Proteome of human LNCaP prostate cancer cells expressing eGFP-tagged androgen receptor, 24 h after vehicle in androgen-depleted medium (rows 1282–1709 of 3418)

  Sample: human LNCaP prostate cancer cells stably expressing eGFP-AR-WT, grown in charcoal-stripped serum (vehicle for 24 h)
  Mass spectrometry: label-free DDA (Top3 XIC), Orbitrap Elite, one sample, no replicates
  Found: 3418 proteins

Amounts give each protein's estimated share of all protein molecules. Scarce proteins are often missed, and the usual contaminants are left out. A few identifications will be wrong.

  NME2P1 Putative nucleoside diphosphate kinase | 100 ppm
  ME1 NADP-dependent malic enzyme | 100 ppm
  NUCB2 Nucleobindin-2 | 100 ppm
  BDH1 D-beta-hydroxybutyrate dehydrogenase, mitochondrial | 100 ppm
  TECR Very-long-chain enoyl-CoA reductase | 100 ppm
  SNRPB Small nuclear ribonucleoprotein-associated proteins B and B' | 100 ppm
  RRS1 Ribosome biogenesis regulatory protein homolog | 100 ppm
  GALNT2 Polypeptide N-acetylgalactosaminyltransferase 2 | 100 ppm
  LCP1 Plastin-2 | 100 ppm
  PDAP1 28 kDa heat- and acid-stable phosphoprotein | 100 ppm
  MPI Mannose-6-phosphate isomerase | 100 ppm
  TCF25 Ribosome quality control complex subunit TCF25 | 100 ppm
  TRUB1 Pseudouridylate synthase TRUB1 | 100 ppm
  CSNK2B Casein kinase II subunit beta | 100 ppm
  GOLGA3 Golgin subfamily A member 3 | 100 ppm
  COX17 Cytochrome c oxidase copper chaperone | 100 ppm
  AKAP1 A-kinase anchor protein 1, mitochondrial | 100 ppm
  PHF5A PHD finger-like domain-containing protein 5A | 100 ppm
  CD81 CD81 antigen | 100 ppm
  SF3A2 Splicing factor 3A subunit 2 | 100 ppm
  API5 Apoptosis inhibitor 5 | 100 ppm
  UBL4A Ubiquitin-like protein 4A | 100 ppm
  GNAS Guanine nucleotide-binding protein G(s) subunit alpha isoforms XLas | 100 ppm
  NDUFS6 NADH dehydrogenase [ubiquinone] iron-sulfur protein 6, mitochondrial | 100 ppm
  MAP7 Ensconsin | 100 ppm
  NUDT5 ADP-sugar pyrophosphatase | 100 ppm
  PAK4 Serine/threonine-protein kinase PAK 4 | 100 ppm
  SAMM50 Sorting and assembly machinery component 50 homolog | 100 ppm
  MMAB Corrinoid adenosyltransferase MMAB | 100 ppm
  NT5DC1 5'-nucleotidase domain-containing protein 1 | 100 ppm
  H1-0 Histone H1.0 | 100 ppm
  FKBP5 Peptidyl-prolyl cis-trans isomerase FKBP5 | 100 ppm
  GRB10 Growth factor receptor-bound protein 10 | 100 ppm
  HAGH Hydroxyacylglutathione hydrolase, mitochondrial | 100 ppm
  NDUFV1 NADH dehydrogenase [ubiquinone] flavoprotein 1, mitochondrial | 100 ppm
  COPG2 Coatomer subunit gamma-2 | 100 ppm
  RBM34 RNA-binding protein 34 | 99 ppm
  ADAM10 Disintegrin and metalloproteinase domain-containing protein 10 | 99 ppm
  SUPT5H Transcription elongation factor SPT5 | 99 ppm
  PGRMC2 Membrane-associated progesterone receptor component 2 | 99 ppm
  HIBCH 3-hydroxyisobutyryl-CoA hydrolase, mitochondrial | 99 ppm
  NADSYN1 Glutamine-dependent NAD(+) synthetase | 99 ppm
  DIAPH1 Protein diaphanous homolog 1 | 99 ppm
  OGA Protein O-GlcNAcase | 99 ppm
  EPS15L1 Epidermal growth factor receptor substrate 15-like 1 | 98 ppm
  SCYL1 N-terminal kinase-like protein | 98 ppm
  TMEM205 Transmembrane protein 205 | 98 ppm
  GSTZ1 Maleylacetoacetate isomerase | 98 ppm
  PCYOX1 Prenylcysteine oxidase 1 | 98 ppm
  CBX1 Chromobox protein homolog 1 | 98 ppm
  ADK Adenosine kinase | 98 ppm
  PFDN2 Prefoldin subunit 2 | 97 ppm
  PLCB4 1-phosphatidylinositol 4,5-bisphosphate phosphodiesterase beta-4 | 97 ppm
  HID1 Protein HID1 | 97 ppm
  CPD Carboxypeptidase D | 97 ppm
  DRG1 Developmentally-regulated GTP-binding protein 1 | 97 ppm
  PCYT2 Ethanolamine-phosphate cytidylyltransferase | 97 ppm
  ATP6V1E1 V-type proton ATPase subunit E 1 | 97 ppm
  MRPS22 Small ribosomal subunit protein mS22 | 97 ppm
  TAGLN2 Transgelin-2 | 97 ppm
  PSMD9 26S proteasome non-ATPase regulatory subunit 9 | 97 ppm
  RO60 RNA-binding protein RO60 | 97 ppm
  SCD Stearoyl-CoA desaturase | 97 ppm
  TST Thiosulfate sulfurtransferase | 97 ppm
  GPD2 Glycerol-3-phosphate dehydrogenase, mitochondrial | 97 ppm
  ARPC5 Actin-related protein 2/3 complex subunit 5 | 97 ppm
  M6PR Cation-dependent mannose-6-phosphate receptor | 97 ppm
  PLD3 5'-3' exonuclease PLD3 | 96 ppm
  FAM162A Protein FAM162A | 96 ppm
  ERGIC3 Endoplasmic reticulum-Golgi intermediate compartment protein 3 | 96 ppm
  STK39 STE20/SPS1-related proline-alanine-rich protein kinase | 96 ppm
  THOC1 THO complex subunit 1 | 96 ppm
  APPL1 DCC-interacting protein 13-alpha | 96 ppm
  CLINT1 Clathrin interactor 1 | 96 ppm
  NUDT19 Acyl-coenzyme A diphosphatase NUDT19 | 96 ppm
  OVCA2 Esterase OVCA2 | 96 ppm
  DDX27 Probable ATP-dependent RNA helicase DDX27 | 96 ppm
  SCAMP3 Secretory carrier-associated membrane protein 3 | 96 ppm
  ACOT13 Acyl-coenzyme A thioesterase 13 | 95 ppm
  RPA2 Replication protein A 32 kDa subunit | 95 ppm
  KPNA4 Importin subunit alpha-3 | 95 ppm
  GM2A Ganglioside GM2 activator | 95 ppm
  FDX1 Adrenodoxin, mitochondrial | 95 ppm
  SLC1A5 Neutral amino acid transporter B(0) | 95 ppm
  ACBD3 Golgi resident protein GCP60 | 95 ppm
  SYNJ2BP Synaptojanin-2-binding protein | 95 ppm
  PSIP1 PC4 and SFRS1-interacting protein | 95 ppm
  ARFGAP2 ADP-ribosylation factor GTPase-activating protein 2 | 95 ppm
  HGS Hepatocyte growth factor-regulated tyrosine kinase substrate | 94 ppm
  PRKACB cAMP-dependent protein kinase catalytic subunit beta | 94 ppm
  PTRH2 Peptidyl-tRNA hydrolase 2, mitochondrial | 94 ppm
  ZMPSTE24 CAAX prenyl protease 1 homolog | 94 ppm
  CISD2 CDGSH iron-sulfur domain-containing protein 2 | 94 ppm
  WDR43 WD repeat-containing protein 43 | 94 ppm
  ATP2C1 Calcium-transporting ATPase type 2C member 1 | 94 ppm
  NUP133 Nuclear pore complex protein Nup133 | 94 ppm
  DNTTIP2 Deoxynucleotidyltransferase terminal-interacting protein 2 | 94 ppm
  ACP1 Low molecular weight phosphotyrosine protein phosphatase | 93 ppm
  DCTPP1 dCTP pyrophosphatase 1 | 93 ppm
  SHMT1 Serine hydroxymethyltransferase, cytosolic | 93 ppm
  SSR1 Translocon-associated protein subunit alpha | 93 ppm
  NUP62 Nuclear pore glycoprotein p62 | 93 ppm
  HMGN5 High mobility group nucleosome-binding domain-containing protein 5 | 93 ppm
  STAT3 Signal transducer and activator of transcription 3 | 92 ppm
  EML4 Echinoderm microtubule-associated protein-like 4 | 92 ppm
  TLE3 Transducin-like enhancer protein 3 | 92 ppm
  ARHGEF7 Rho guanine nucleotide exchange factor 7 | 92 ppm
  PCNP PEST proteolytic signal-containing nuclear protein | 92 ppm
  SMARCA4 SWI/SNF-related matrix-associated actin-dependent regulator of chromatin subfamily A member 4 | 92 ppm
  PMVK Phosphomevalonate kinase | 91 ppm
  VPS26A Vacuolar protein sorting-associated protein 26A | 91 ppm
  STEAP1 STEAP1 protein | 91 ppm
  NDRG1 Protein NDRG1 | 91 ppm
  NUP54 Nucleoporin p54 | 91 ppm
  CNOT1 CCR4-NOT transcription complex subunit 1 | 91 ppm
  NAPA Alpha-soluble NSF attachment protein | 91 ppm
  CELF1 CUGBP Elav-like family member 1 | 91 ppm
  MRPL9 Large ribosomal subunit protein bL9m | 91 ppm
  DUT Deoxyuridine 5'-triphosphate nucleotidohydrolase, mitochondrial | 91 ppm
  APOOL MICOS complex subunit MIC27 | 91 ppm
  EMC10 ER membrane protein complex subunit 10 | 91 ppm
  SSR4 Translocon-associated protein subunit delta | 91 ppm
  DDX39A ATP-dependent RNA helicase DDX39A | 90 ppm
  ERO1A ERO1-like protein alpha | 90 ppm
  DDX19A ATP-dependent RNA helicase DDX19A | 90 ppm
  USP9X Ubiquitin carboxyl-terminal hydrolase 9X | 90 ppm
  WDR36 WD repeat-containing protein 36 | 90 ppm
  TPM3 Tropomyosin alpha-3 chain | 90 ppm
  ARG2 Arginase-2, mitochondrial | 89 ppm
  SEC23B Protein transport protein Sec23B | 89 ppm
  TM9SF4 Transmembrane 9 superfamily member 4 | 89 ppm
  REEP6 Receptor expression-enhancing protein 6 | 89 ppm
  FEN1 Flap endonuclease 1 | 89 ppm
  XPO5 Exportin-5 | 89 ppm
  CMAS N-acylneuraminate cytidylyltransferase | 89 ppm
  COPS5 COP9 signalosome complex subunit 5 | 89 ppm
  LYAR Cell growth-regulating nucleolar protein | 88 ppm
  HMBS Porphobilinogen deaminase | 88 ppm
  UTP14A U3 small nucleolar RNA-associated protein 14 homolog A | 88 ppm
  REEP5 Receptor expression-enhancing protein 5 | 88 ppm
  CHTOP Chromatin target of PRMT1 protein | 88 ppm
  NCLN BOS complex subunit NCLN | 88 ppm
  FKBP2 Peptidyl-prolyl cis-trans isomerase FKBP2 | 88 ppm
  DNASE2 Deoxyribonuclease-2-alpha | 87 ppm
  CDV3 Protein CDV3 homolog | 87 ppm
  EIF1 Eukaryotic translation initiation factor 1 | 87 ppm
  MDC1 Mediator of DNA damage checkpoint protein 1 | 87 ppm
  CBR4 3-oxoacyl-[acyl-carrier-protein] reductase | 87 ppm
  POLR2B DNA-directed RNA polymerase II subunit RPB2 | 87 ppm
  SGPL1 Sphingosine-1-phosphate lyase 1 | 87 ppm
  GOLGA2 Golgin subfamily A member 2 | 87 ppm
  IPO4 Importin-4 | 86 ppm
  DRAP1 Dr1-associated corepressor | 86 ppm
  SURF4 Surfeit locus protein 4 | 86 ppm
  PAXX Protein PAXX | 86 ppm
  TIMM8A Mitochondrial import inner membrane translocase subunit Tim8 A | 86 ppm
  NEK9 Serine/threonine-protein kinase Nek9 | 86 ppm
  SLC27A4 Long-chain fatty acid transport protein 4 | 86 ppm
  XPO7 Exportin-7 | 86 ppm
  CHCHD4 Mitochondrial intermembrane space import and assembly protein 40 | 86 ppm
  NUDCD2 NudC domain-containing protein 2 | 85 ppm
  RPS27L Ribosomal protein eS27-like | 85 ppm
  ZPR1 Zinc finger protein ZPR1 | 85 ppm
  CPSF7 Cleavage and polyadenylation specificity factor subunit 7 | 85 ppm
  NOL6 Nucleolar protein 6 | 85 ppm
  PPIL1 Peptidyl-prolyl cis-trans isomerase-like 1 | 85 ppm
  UBE2E2 Ubiquitin-conjugating enzyme E2 E2 | 85 ppm
  NENF Neudesin | 85 ppm
  NVL Nuclear valosin-containing protein-like | 85 ppm
  NUP153 Nuclear pore complex protein Nup153 | 85 ppm
  TIMMDC1 Complex I assembly factor TIMMDC1, mitochondrial | 85 ppm
  RAB5B Ras-related protein Rab-5B | 85 ppm
  DYNLRB1 Dynein light chain roadblock-type 1 | 84 ppm
  VTA1 Vacuolar protein sorting-associated protein VTA1 homolog | 84 ppm
  GCDH Glutaryl-CoA dehydrogenase, mitochondrial | 84 ppm
  RBM28 RNA-binding protein 28 | 84 ppm
  CRYZ Quinone oxidoreductase | 84 ppm
  PTGES2 Prostaglandin E synthase 2 | 84 ppm
  SGTA Small glutamine-rich tetratricopeptide repeat-containing protein alpha | 84 ppm
  SRRM1 Serine/arginine repetitive matrix protein 1 | 83 ppm
  DYNC1LI1 Cytoplasmic dynein 1 light intermediate chain 1 | 83 ppm
  LDHD Probable D-lactate dehydrogenase, mitochondrial | 83 ppm
  PPP6R3 Serine/threonine-protein phosphatase 6 regulatory subunit 3 | 83 ppm
  GNL2 Nucleolar GTP-binding protein 2 | 83 ppm
  ACOT9 Acyl-coenzyme A thioesterase 9, mitochondrial | 83 ppm
  ATP5F1EP2 ATP synthase subunit epsilon-like protein, mitochondrial | 83 ppm
  LPCAT3 Lysophospholipid acyltransferase 5 | 83 ppm
  DPM1 Dolichol-phosphate mannosyltransferase subunit 1 | 83 ppm
  PRPF3 U4/U6 small nuclear ribonucleoprotein Prp3 | 83 ppm
  YTHDF3 YTH domain-containing family protein 3 | 83 ppm
  RABGAP1 Rab GTPase-activating protein 1 | 82 ppm
  TOX4 TOX high mobility group box family member 4 | 82 ppm
  ROMO1 Reactive oxygen species modulator 1 | 82 ppm
  RALA Ras-related protein Ral-A | 82 ppm
  RANBP3 Ran-binding protein 3 | 82 ppm
  AGPS Alkyldihydroxyacetonephosphate synthase, peroxisomal | 82 ppm
  SLC25A4 ADP/ATP translocase 1 | 82 ppm
  SEC61B Protein transport protein Sec61 subunit beta | 82 ppm
  MRPL24 Large ribosomal subunit protein uL24m | 82 ppm
  FAAH Fatty-acid amide hydrolase 1 | 82 ppm
  PTPN11 Tyrosine-protein phosphatase non-receptor type 11 | 81 ppm
  GHITM Growth hormone-inducible transmembrane protein | 81 ppm
  RTF1 RNA polymerase-associated protein RTF1 homolog | 81 ppm
  RAD21 Double-strand-break repair protein rad21 homolog | 81 ppm
  GALNT3 Polypeptide N-acetylgalactosaminyltransferase 3 | 81 ppm
  YARS2 Tyrosine--tRNA ligase, mitochondrial | 81 ppm
  EIF4EBP1 Eukaryotic translation initiation factor 4E-binding protein 1 | 81 ppm
  NDUFS7 NADH dehydrogenase [ubiquinone] iron-sulfur protein 7, mitochondrial | 81 ppm
  RBM12 RNA-binding protein 12 | 81 ppm
  PARN Poly(A)-specific ribonuclease PARN | 81 ppm
  NOC2L Nucleolar complex protein 2 homolog | 81 ppm
  NHP2 H/ACA ribonucleoprotein complex subunit 2 | 81 ppm
  RBM3 RNA-binding protein 3 | 80 ppm
  FOXRED1 FAD-dependent oxidoreductase domain-containing protein 1 | 80 ppm
  IDE Insulin-degrading enzyme | 80 ppm
  GRSF1 G-rich sequence factor 1 | 80 ppm
  CHID1 Chitinase domain-containing protein 1 | 80 ppm
  LAMP1 Lysosome-associated membrane glycoprotein 1 | 80 ppm
  AIDA Axin interactor, dorsalization-associated protein | 80 ppm
  ARPC1A Actin-related protein 2/3 complex subunit 1A | 80 ppm
  UBE2L3 Ubiquitin-conjugating enzyme E2 L3 | 80 ppm
  PELP1 Proline-, glutamic acid- and leucine-rich protein 1 | 80 ppm
  PNP Purine nucleoside phosphorylase | 80 ppm
  UGT2B15 UDP-glucuronosyltransferase 2B15 | 80 ppm
  AADAT Kynurenine/alpha-aminoadipate aminotransferase, mitochondrial | 80 ppm
  DGKH Diacylglycerol kinase eta | 80 ppm
  NUCB1 Nucleobindin-1 | 79 ppm
  NSDHL Sterol-4-alpha-carboxylate 3-dehydrogenase, decarboxylating | 79 ppm
  SNX3 Sorting nexin-3 | 79 ppm
  LAMTOR5 Ragulator complex protein LAMTOR5 | 79 ppm
  UBL5 Ubiquitin-like protein 5 | 79 ppm
  USP39 Ubiquitin carboxyl-terminal hydrolase 39 | 79 ppm
  NUFIP2 FMR1-interacting protein NUFIP2 | 79 ppm
  ATP2B4 Plasma membrane calcium-transporting ATPase 4 | 79 ppm
  UCHL3 Ubiquitin carboxyl-terminal hydrolase isozyme L3 | 79 ppm
  PSMD8 26S proteasome non-ATPase regulatory subunit 8 | 79 ppm
  LACTB2 Endoribonuclease LACTB2 | 79 ppm
  GTF2E1 General transcription factor IIE subunit 1 | 79 ppm
  KPNA6 Importin subunit alpha-7 | 79 ppm
  MAK16 Protein MAK16 homolog | 79 ppm
  CYC1 Cytochrome c1, heme protein, mitochondrial | 78 ppm
  PAIP1 Polyadenylate-binding protein-interacting protein 1 | 78 ppm
  CAST Calpastatin | 78 ppm
  LSM2 U6 snRNA-associated Sm-like protein LSm2 | 78 ppm
  ARL6IP5 PRA1 family protein 3 | 78 ppm
  COASY Bifunctional coenzyme A synthase | 78 ppm
  TRMT10C tRNA methyltransferase 10 homolog C | 78 ppm
  COPS3 COP9 signalosome complex subunit 3 | 78 ppm
  POLDIP2 Polymerase delta-interacting protein 2 | 78 ppm
  PSMD14 26S proteasome non-ATPase regulatory subunit 14 | 78 ppm
  PURA Transcriptional activator protein Pur-alpha | 78 ppm
  MRPS9 Small ribosomal subunit protein uS9m | 78 ppm
  TPM4 Tropomyosin alpha-4 chain | 78 ppm
  POR NADPH--cytochrome P450 reductase | 77 ppm
  NPC1 NPC intracellular cholesterol transporter 1 | 77 ppm
  CARS2 Probable cysteine--tRNA ligase, mitochondrial | 77 ppm
  PSMD10 26S proteasome non-ATPase regulatory subunit 10 | 77 ppm
  VPS4B Vacuolar protein sorting-associated protein 4B | 77 ppm
  SAE1 SUMO-activating enzyme subunit 1 | 77 ppm
  NCOA5 Nuclear receptor coactivator 5 | 77 ppm
  RMDN3 Regulator of microtubule dynamics protein 3 | 77 ppm
  LRPAP1 Alpha-2-macroglobulin receptor-associated protein | 77 ppm
  RBBP7 Histone-binding protein RBBP7 | 77 ppm
  SRSF11 Serine/arginine-rich splicing factor 11 | 77 ppm
  LSR Lipolysis-stimulated lipoprotein receptor | 77 ppm
  UBTF Nucleolar transcription factor 1 | 76 ppm
  TSPO Translocator protein | 76 ppm
  FDFT1 Squalene synthase | 76 ppm
  YWHAH 14-3-3 protein eta | 76 ppm
  PAWR PRKC apoptosis WT1 regulator protein | 76 ppm
  BMS1 Ribosome biogenesis protein BMS1 homolog | 76 ppm
  UBE2I SUMO-conjugating enzyme UBC9 | 76 ppm
  SGSH N-sulphoglucosamine sulphohydrolase | 76 ppm
  PTPN1 Tyrosine-protein phosphatase non-receptor type 1 | 76 ppm
  FAM3C Protein FAM3C | 75 ppm
  RBX1 E3 ubiquitin-protein ligase RBX1 | 75 ppm
  VBP1 Prefoldin subunit 3 | 75 ppm
  ETHE1 Persulfide dioxygenase ETHE1, mitochondrial | 75 ppm
  CTNNA2 Catenin alpha-2 | 75 ppm
  ADAM9 Disintegrin and metalloproteinase domain-containing protein 9 | 75 ppm
  BZW1 eIF5-mimic protein 2 | 75 ppm
  MRRF Ribosome-recycling factor, mitochondrial | 75 ppm
  MT2A Metallothionein-2 | 75 ppm
  PTCD3 Small ribosomal subunit protein mS39 | 75 ppm
  ABCC1 Multidrug resistance-associated protein 1 | 75 ppm
  GMPPB Mannose-1-phosphate guanylyltransferase catalytic subunit beta | 74 ppm
  MRPL19 Large ribosomal subunit protein bL19m | 74 ppm
  SUGP2 SURP and G-patch domain-containing protein 2 | 74 ppm
  BCKDHA 2-oxoisovalerate dehydrogenase subunit alpha, mitochondrial | 74 ppm
  POLR1C DNA-directed RNA polymerases I and III subunit RPAC1 | 74 ppm
  PSMD6 26S proteasome non-ATPase regulatory subunit 6 | 74 ppm
  DAP3 Small ribosomal subunit protein mS29 | 74 ppm
  DECR1 2,4-dienoyl-CoA reductase [(3E)-enoyl-CoA-producing], mitochondrial | 74 ppm
  GET3 ATPase GET3 | 74 ppm
  COLGALT1 Procollagen galactosyltransferase 1 | 74 ppm
  SMS Spermine synthase | 73 ppm
  TP53BP1 TP53-binding protein 1 | 73 ppm
  MRPS18B Small ribosomal subunit protein mS40 | 73 ppm
  THOC2 THO complex subunit 2 | 73 ppm
  PRRC1 Protein PRRC1 | 73 ppm
  SEC62 Translocation protein SEC62 | 73 ppm
  PRRC2C Protein PRRC2C | 73 ppm
  EDC4 Enhancer of mRNA-decapping protein 4 | 73 ppm
  DNAJA3 DnaJ homolog subfamily A member 3, mitochondrial | 73 ppm
  TXLNA Alpha-taxilin | 73 ppm
  NUTF2 Nuclear transport factor 2 | 73 ppm
  CTBP2 C-terminal-binding protein 2 | 72 ppm
  FAM98B Protein FAM98B | 72 ppm
  UBE2O (E3-independent) E2 ubiquitin-conjugating enzyme | 72 ppm
  SFXN3 Sideroflexin-3 | 72 ppm
  PBDC1 Protein PBDC1 | 72 ppm
  ARHGAP1 Rho GTPase-activating protein 1 | 72 ppm
  PDS5B Sister chromatid cohesion protein PDS5 homolog B | 72 ppm
  MTA1 Metastasis-associated protein MTA1 | 72 ppm
  YES1 Tyrosine-protein kinase Yes | 72 ppm
  CHERP Calcium homeostasis endoplasmic reticulum protein | 72 ppm
  MRPL14 Large ribosomal subunit protein uL14m | 71 ppm
  PTGR2 Prostaglandin reductase 2 | 71 ppm
  ADNP Activity-dependent neuroprotector homeobox protein | 71 ppm
  GAR1 H/ACA ribonucleoprotein complex subunit 1 | 71 ppm
  TFAM Transcription factor A, mitochondrial | 71 ppm
  LAMC1 Laminin subunit gamma-1 | 71 ppm
  HDHD5 Haloacid dehalogenase-like hydrolase domain-containing 5 | 71 ppm
  HAT1 Histone acetyltransferase type B catalytic subunit | 71 ppm
  ADRM1 Proteasomal ubiquitin receptor ADRM1 | 71 ppm
  CLGN Calmegin | 71 ppm
  RIDA 2-iminobutanoate/2-iminopropanoate deaminase | 71 ppm
  MLH1 DNA mismatch repair protein Mlh1 | 71 ppm
  WBP11 WW domain-binding protein 11 | 70 ppm
  ACO1 Cytoplasmic aconitate hydratase | 70 ppm
  SNRNP40 U5 small nuclear ribonucleoprotein 40 kDa protein | 70 ppm
  SIL1 Nucleotide exchange factor SIL1 | 70 ppm
  PWP1 Periodic tryptophan protein 1 homolog | 70 ppm
  ENAH Protein enabled homolog | 70 ppm
  NUP35 Nucleoporin NUP35 | 70 ppm
  HK2 Hexokinase-2 | 70 ppm
  RNF213 E3 ubiquitin-protein ligase RNF213 | 70 ppm
  GBF1 Golgi-specific brefeldin A-resistance guanine nucleotide exchange factor 1 | 70 ppm
  PPT1 Palmitoyl-protein thioesterase 1 | 70 ppm
  POLDIP3 Polymerase delta-interacting protein 3 | 70 ppm
  SCAF1 Splicing factor, arginine/serine-rich 19 | 69 ppm
  ATP6V0A1 V-type proton ATPase 116 kDa subunit a 1 | 69 ppm
  SNW1 SNW domain-containing protein 1 | 69 ppm
  TOM1 Target of Myb1 membrane trafficking protein | 69 ppm
  SLC33A1 Acetyl-coenzyme A transporter 1 | 69 ppm
  SOD2 Superoxide dismutase [Mn], mitochondrial | 69 ppm
  SLK STE20-like serine/threonine-protein kinase | 69 ppm
  NUP107 Nuclear pore complex protein Nup107 | 69 ppm
  NT5C2 Cytosolic purine 5'-nucleotidase | 69 ppm
  SEPHS1 Selenide, water dikinase 1 | 69 ppm
  APP Amyloid-beta precursor protein | 68 ppm
  MTREX Exosome RNA helicase MTR4 | 68 ppm
  PDIA5 Protein disulfide-isomerase A5 | 68 ppm
  EIF3M Eukaryotic translation initiation factor 3 subunit M | 68 ppm
  DHODH Dihydroorotate dehydrogenase (quinone), mitochondrial | 68 ppm
  YME1L1 ATP-dependent zinc metalloprotease YME1L1 | 68 ppm
  MTARC1 Mitochondrial amidoxime-reducing component 1 | 68 ppm
  SRI Sorcin | 68 ppm
  BZW2 eIF5-mimic protein 1 | 68 ppm
  CTPS2 CTP synthase 2 | 68 ppm
  SRPRA Signal recognition particle receptor subunit alpha | 68 ppm
  SKIC8 Superkiller complex protein 8 | 68 ppm
  MTX2 Metaxin-2 | 67 ppm
  ZNF207 BUB3-interacting and GLEBS motif-containing protein ZNF207 | 67 ppm
  ELAC2 Zinc phosphodiesterase ELAC protein 2 | 67 ppm
  SUMO1 Small ubiquitin-related modifier 1 | 67 ppm
  NAPG Gamma-soluble NSF attachment protein | 67 ppm
  PFN2 Profilin-2 | 67 ppm
  DDRGK1 DDRGK domain-containing protein 1 | 67 ppm
  MARCKS Myristoylated alanine-rich C-kinase substrate | 67 ppm
  MANEA Glycoprotein endo-alpha-1,2-mannosidase | 67 ppm
  RRAGB Ras-related GTP-binding protein B | 67 ppm
  MRPL53 Large ribosomal subunit protein mL53 | 67 ppm
  PTGR1 Prostaglandin reductase 1 | 66 ppm
  TM7SF2 Delta(14)-sterol reductase TM7SF2 | 66 ppm
  AHCTF1 Protein ELYS | 66 ppm
  MRTO4 mRNA turnover protein 4 homolog | 66 ppm
  PRPF31 U4/U6 small nuclear ribonucleoprotein Prp31 | 66 ppm
  DHX30 ATP-dependent RNA helicase DHX30 | 65 ppm
  MIEN1 Migration and invasion enhancer 1 | 65 ppm
  ARFGAP3 ADP-ribosylation factor GTPase-activating protein 3 | 65 ppm
  LAMB2 Laminin subunit beta-2 | 65 ppm
  ATP6V1H V-type proton ATPase subunit H | 65 ppm
  SUMF2 Inactive C-alpha-formylglycine-generating enzyme 2 | 65 ppm
  THOC6 THO complex subunit 6 | 65 ppm
  WFS1 Wolframin | 65 ppm
  CLIC4 Chloride intracellular channel protein 4 | 65 ppm
  SDSL Serine dehydratase-like | 65 ppm
  TMOD3 Tropomodulin-3 | 65 ppm
  NAA10 N-alpha-acetyltransferase 10 | 65 ppm
  FADS2 Acyl-CoA 6-desaturase | 65 ppm
  THOC3 THO complex subunit 3 | 65 ppm
  LARP4 La-related protein 4 | 65 ppm
  RFC2 Replication factor C subunit 2 | 64 ppm
  SPCS3 Signal peptidase complex subunit 3 | 64 ppm
  RPS24 Small ribosomal subunit protein eS24 | 64 ppm
  ST3GAL1 CMP-N-acetylneuraminate-beta-galactosamide-alpha-2,3-sialyltransferase 1 | 64 ppm
  NUP160 Nuclear pore complex protein Nup160 | 64 ppm
  HSD17B12 Very-long-chain 3-oxoacyl-CoA reductase | 64 ppm
  MRPS23 Small ribosomal subunit protein mS23 | 64 ppm
  MRPL2 Large ribosomal subunit protein uL2m | 64 ppm
  MSN Moesin | 64 ppm
  PFAS Phosphoribosylformylglycinamidine synthase | 63 ppm
  GMFB Glia maturation factor beta | 63 ppm
  IPO8 Importin-8 | 63 ppm
  MCMBP Mini-chromosome maintenance complex-binding protein | 63 ppm
  ITPRID2 Protein ITPRID2 | 63 ppm
  RRP1 Ribosomal RNA processing protein 1 homolog A | 63 ppm
  PBRM1 Protein polybromo-1 | 63 ppm
  PDXDC1 Pyridoxal-dependent decarboxylase domain-containing protein 1 | 63 ppm
  SH3GL1 Endophilin-A2 | 63 ppm
  SARG Specifically androgen-regulated gene protein | 63 ppm
  GNPNAT1 Glucosamine 6-phosphate N-acetyltransferase | 63 ppm
  HNRNPAB Heterogeneous nuclear ribonucleoprotein A/B | 63 ppm
  FOXO3 Forkhead box protein O3 | 62 ppm
  DLG1 Disks large homolog 1 | 62 ppm
  OGT UDP-N-acetylglucosamine--peptide N-acetylglucosaminyltransferase 110 kDa subunit | 62 ppm
  RAB8A Ras-related protein Rab-8A | 62 ppm
  NDUFA5 NADH dehydrogenase [ubiquinone] 1 alpha subcomplex subunit 5 | 62 ppm
  CPOX Oxygen-dependent coproporphyrinogen-III oxidase, mitochondrial | 62 ppm
  DFFA DNA fragmentation factor subunit alpha | 62 ppm
  TTC1 Tetratricopeptide repeat protein 1 | 62 ppm
  CAPZA2 F-actin-capping protein subunit alpha-2 | 62 ppm
  SDF2L1 Stromal cell-derived factor 2-like protein 1 | 62 ppm
  ARMCX3 Armadillo repeat-containing X-linked protein 3 | 62 ppm
  CSNK2A1 Casein kinase II subunit alpha | 62 ppm
  UBQLN1 Ubiquilin-1 | 62 ppm
  PPIL4 Peptidyl-prolyl cis-trans isomerase-like 4 | 61 ppm